## Fumarate hydratase, mitochondrial (Fh), Rattus norvegicus

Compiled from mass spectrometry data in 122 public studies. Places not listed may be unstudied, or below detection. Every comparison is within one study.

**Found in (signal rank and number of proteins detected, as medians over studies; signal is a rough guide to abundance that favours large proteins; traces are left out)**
* left ventricle	no. 66 of 5400 (1 study)
* right atrium	no. 120 of 5700 (1 study)
* left atrium	no. 120 of 5600 (1 study)
* right ventricle	no. 94 of 3200 (2 studies, 84 to 100)
* heart ventricle	no. 78 of 2100 (1 study)
* kidney tubules	no. 130 of 5900 (1 study)
* heart left ventricle	no. 100 of 3300 (5 studies, 38 to 150)
* heart	no. 100 of 2100 (14 studies, middle half 89 to 130)
* atrial cardiomyocytes	no. 160 of 4400 (1 study)
* cardiomyocytes	no. 150 of 3500 (4 studies, 78 to 240)
* INS-1 832/13 cells	no. 150 of 3200 (1 study)
* cerebellar white matter	no. 190 of 4900 (1 study)
* INS-1 cells	no. 190 of 5000 (1 study)
* cerebellum molecular layer	no. 200 of 5100 (1 study)
* glomerulus	no. 230 of 6200 (1 study)
* kidney	no. 200 of 4000 (6 studies, 110 to 250)
* visual cortex	no. 140 of 1900 (1 study)
* medial prefrontal cortex	no. 230 of 4500 (1 study)
* muscle	no. 140 of 1400 (1 study)
* skeletal muscle	no. 200 of 2600 (2 studies, 120 to 280)
* cardiomyocyte-neuron co-culture	no. 200 of 2500 (1 study)
* primary hepatocytes	no. 190 of 2200 (1 study)
* neocortex	no. 240 of 3300 (1 study)
* plantaris muscle	no. 140 of 1100 (1 study)
* liver	no. 230 of 3000 (14 studies, middle half 150 to 310)
* submandibular gland	no. 290 of 4700 (1 study)
* neurointermediate lobe of pituitary	no. 370 of 7400 (2 studies, 240 to 490)
* frontal cortex	no. 330 of 5800 (2 studies, 200 to 460)
* spinal dorsal horn	no. 180 of 1700 (1 study)
* nucleus accumbens	no. 330 of 5900 (2 studies, 310 to 350)
* INS-1E cells	no. 350 of 6300 (2 studies, 150 to 550)
* lateral septum	no. 280 of 3800 (1 study)
* liver microtissues	no. 140 of 880 (1 study)
* RCS cells	no. 280 of 3400 (1 study)
* spinal cord	no. 360 of 5500 (4 studies, 290 to 590)
* Sertoli cells	no. 350 of 4400 (1 study)
* hippocampus	no. 350 of 4000 (11 studies, middle half 260 to 410)
* brain	no. 320 of 3200 (9 studies, middle half 270 to 440)
* medial amygdala	no. 380 of 4500 (1 study)
* gastrocnemius muscle	no. 110 of 400 (1 study)
* ovary	no. 290 of 2400 (1 study)
* cultured neuronal cells	no. 500 of 6300 (1 study)
* colon	no. 280 of 1800 (1 study)
* tibialis anterior muscle	no. 170 of 640 (1 study)
* oligodendrocyte precursor cells	no. 400 of 3400 (1 study)
* primitive heart tube	no. 660 of 7100 (1 study)
* NR8383 cells	no. 500 of 3700 (2 studies, 420 to 590)
* spermatocytes	no. 560 of 4300 (1 study)
* heart primordium	no. 730 of 7200 (1 study)
* cerebral cortex	no. 560 of 3900 (1 study)
* thymus	no. 600 of 3800 (1 study)
* spleen	no. 520 of 2600 (1 study)
* cardiac fibroblasts	no. 570 of 2800 (1 study)
* bone marrow mesenchymal stromal cells	no. 940 of 7300 (1 study)
* cochlea	no. 500 of 2000 (1 study)
* spermatids	no. 730 of 4200 (1 study)
* trigeminal ganglion	no. 780 of 4800 (1 study)
* NR8383 macrophages	no. 410 of 1300 (1 study)
* prostate	no. 700 of 3900 (1 study)
* PC12 cells	no. 700 of 3600 (3 studies, 490 to 1300)
* skin	no. 340 of 780 (1 study)
* C6 cells	no. 500 of 1300 (1 study)
* astrocytes	no. 840 of 3700 (1 study)
* cortical neurons	no. 840 of 3300 (2 studies, 700 to 970)
* lung	no. 1000 of 5100 (3 studies, 810 to 1200)
* retina	no. 430 of 690 (1 study)
* ependymal cells	no. 600 of 1100 (1 study)
* testis	no. 1000 of 3000 (4 studies, 620 to 1400)
* urine	no. 900 of 1900 (1 study)

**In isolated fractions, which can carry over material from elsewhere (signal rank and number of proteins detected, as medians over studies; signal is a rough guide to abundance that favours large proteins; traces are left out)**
* frontal cortex, synaptosomes	no. 130 of 6700 (1 study)
* right ventricle, mitochondria	no. 110 of 2500 (1 study)
* outer renal cortex, depleted of abundant proteins	no. 110 of 1500 (1 study)
* hippocampus, synaptoneurosomes	no. 180 of 3800 (1 study)
* juxtamedullary renal cortex, depleted of abundant proteins	no. 140 of 1500 (1 study)
* heart, mitochondria	no. 110 of 790 (1 study)
* INS-1E cells, membranes	no. 400 of 9300 (1 study)
* hippocampus, synaptosomes	no. 210 of 2100 (1 study)
* prefrontal cortex, cytosol	no. 160 of 1200 (2 studies)
* prefrontal cortex, non-synaptic mitochondria	no. 150 of 960 (1 study)
* prefrontal cortex, synaptosomes	no. 210 of 1800 (1 study)
* prefrontal cortex, synaptosol	no. 160 of 850 (1 study)
* cultured neurons, membranes	no. 290 of 2300 (1 study)
* striatum, membranes	no. 300 of 2400 (1 study)
* primary hepatocytes, culture medium	no. 200 of 720 (1 study)
* kidney, mitochondria	no. 220 of 810 (1 study)
* INS-1E cells, cytoplasm	no. 740 of 6800 (1 study)
* liver, microsomes	no. 950 of 5400 (1 study)
* cultured neuronal cells, culture medium	no. 790 of 2900 (1 study)
* L6 myoblasts, membranes	no. 1500 of 6200 (1 study)
* INS-1E cells, nucleus	no. 1900 of 9300 (1 study)

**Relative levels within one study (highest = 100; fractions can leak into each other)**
* left ventricle 100, right ventricle 79, right atrium 44, left atrium 37
* heart 100, skeletal muscle 55, kidney 39, liver 37, down to testis 3
* kidney 100, skeletal muscle 62, lung 11, testis 8
* kidney 100, liver 84, brain 51, testis 18
* fractions of INS-1E cells: membranes 100, cytoplasm 71, whole 69, nucleus 18

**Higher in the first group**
* membrane-enriched fraction of rat L6 myoblast cell line differentiated into myotubes | 7-day myotubes vs undifferentiated myoblasts | 1.9-fold (n=3)
* rat PC12 cells (total cell lysate) | ATG5 knockout vs wild type | 1.5-fold (n=3)

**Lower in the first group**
* liver of adult female Wistar rats | pregnancy (day 18 of gestation) vs non-pregnant | 1.6-fold (n=7)

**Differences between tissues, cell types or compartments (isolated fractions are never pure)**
* Rattus norvegicus brain | synaptic vesicle fraction vs synaptosome fraction | 78-fold lower (n=3)
* Rattus norvegicus | brain vs liver | 1.5-fold lower (n=3)
* Rattus norvegicus | cardiac fibroblasts vs cardiomyocytes | 3-fold lower (n=3)
* femoral bone tissue of rats | defect callus with scaffold vs contralateral bone, diabetic rats, 21 days | 1.5-fold higher (n=4)
* Rattus norvegicus INS-1E cells | nucleus vs total lysate | 3.9-fold lower (n=3)
* Rattus norvegicus | kidney vs lung | 12-fold higher (n=8, technical repeats)
* Rattus norvegicus | tubules vs glomeruli, after ex vivo perifusion | 2.5-fold higher (n=3)
* heart tissue of rats | left atrium vs left ventricle | 2.5-fold lower (n=3)
* Rattus norvegicus | liver vs brain | 2.1-fold higher (n=8, technical repeats)
* Rattus norvegicus | lung vs kidney | 9.6-fold lower (n=4)
* Rattus norvegicus | skeletal muscle vs liver, both fresh frozen | 2.2-fold higher (n=4)
* heart tissue of rats | right atrium vs right ventricle | 1.8-fold lower (n=3)
* Rattus norvegicus | testis vs liver, both fresh frozen | 4.7-fold lower (n=4)
* Rattus norvegicus | testis vs kidney | 12-fold lower (n=4)
* Rattus norvegicus | testis vs liver | 4.2-fold lower (n=3)